Title: Cricetulus griseus H671_1g3742, Cornifin-A-like protein

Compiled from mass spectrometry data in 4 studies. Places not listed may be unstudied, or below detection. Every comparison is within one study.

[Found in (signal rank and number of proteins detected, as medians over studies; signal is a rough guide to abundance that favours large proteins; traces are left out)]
CHO-K1 cells  no. 340 of 820 (2 studies, 160 to 520)
CHO cells  no. 520 of 1100 (1 study)
V79 cells  no. 1100 of 2200 (1 study)

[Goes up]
concentrated feed (hyperosmolality) vs control medium addition, day 6 [CHO DP-12 cells in fed-batch suspension culture, day 6]: 12-fold (n=4)
concentrated feed (hyperosmolality) vs control medium addition, day 8 [CHO DP-12 cells in fed-batch suspension culture, day 8]: 26-fold (n=4)

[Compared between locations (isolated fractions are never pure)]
small extracellular vesicles vs microvesicles, late death phase [Cricetulus griseus CHO-K1 cells]: quantified only in MV late death (n=2)